Title: Drosophila melanogaster Venom allergen-1 (scpr-C)

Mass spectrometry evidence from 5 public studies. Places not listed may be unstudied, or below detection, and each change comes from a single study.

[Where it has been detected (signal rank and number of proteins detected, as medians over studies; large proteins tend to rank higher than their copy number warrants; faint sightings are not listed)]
- testis	#83 of 5700 (1 study)
- whole body	#320 of 4300 (2 studies, 180 to 450)
- male accessory gland	#350 of 1500 (1 study)
- female reproductive tract	#590 of 1700 (1 study)

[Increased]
- indirect flight muscles of adult Drosophila melanogaster | salm knockdown vs wild type | 1.6-fold (n=2)